## ntmt1 – N-terminal Xaa-Pro-Lys N-methyltransferase 1, Danio rerio [Q6NWX7]

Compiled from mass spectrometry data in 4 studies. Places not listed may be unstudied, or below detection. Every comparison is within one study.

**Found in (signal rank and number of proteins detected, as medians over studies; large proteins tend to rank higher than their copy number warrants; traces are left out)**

* PAC2 cells	rank 510 of 6400 (1 study)
* larval trunk	rank 2400 of 5700 (1 study)
* embryo	rank 2500 of 5700 (2 studies, 1600 to 3400)

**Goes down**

* day 14 (stationary phase) vs day 8 (exponential phase) [zebrafish PAC2 embryonic cell line cultured cells]: 2.1-fold (n=4)
* day 28 (late stationary phase) vs day 4 (early exponential phase) [zebrafish PAC2 embryonic cell line cultured cells]: 3.6-fold (n=3)
* day 18 (early stationary phase) vs day 7 (mid-exponential phase) [zebrafish PAC2 embryonic cell line cultured cells]: 2.6-fold (n=3)